Crtc2 CREB-regulated transcription coactivator 2 in Rattus norvegicus

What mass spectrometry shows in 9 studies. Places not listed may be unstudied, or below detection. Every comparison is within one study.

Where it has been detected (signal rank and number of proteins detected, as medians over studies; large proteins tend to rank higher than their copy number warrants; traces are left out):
• skeletal muscle [rank 570 of 1700 (1 study)]
• brain [rank 2000 of 2800 (1 study)]
• PC12 cells [rank 2500 of 3900 (1 study)]
• neurointermediate lobe of pituitary [rank 4500 of 7300 (2 studies, 3900 to 5100)]
• cultured neuronal cells [rank 4300 of 6300 (1 study)]
• spinal cord [rank 4900 of 7100 (1 study)]
• INS-1E cells [rank 6700 of 10000 (1 study)]

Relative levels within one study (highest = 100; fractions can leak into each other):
• skeletal muscle 100, heart 20, brain 9, lung 5, down to testis 1

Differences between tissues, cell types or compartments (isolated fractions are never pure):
• cytoplasm vs total lysate [Rattus norvegicus INS-1E cells]: 2.6-fold higher (n=3)
• skeletal muscle vs heart [Rattus norvegicus]: 5.6-fold higher (n=8, technical repeats)

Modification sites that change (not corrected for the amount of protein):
• S433 phosphorylation (Q3LRZ1): cyclosporine A (3 days) vs saline vehicle [kidney of Wistar rats]: 1.8-fold higher (n=4)
• S433 phosphorylation (Q3LRZ1): cyclosporine A (3 weeks) vs saline vehicle [kidney of Wistar rats]: 1.9-fold higher (n=4)
• S611 phosphorylation (Q3LRZ1): DNP vs untreated [differentiated rat L6 myotubes]: 6.2-fold higher (n=4)
• S621 phosphorylation (Q3LRZ1): DNP vs untreated [differentiated rat L6 myotubes]: 3.4-fold higher (n=4)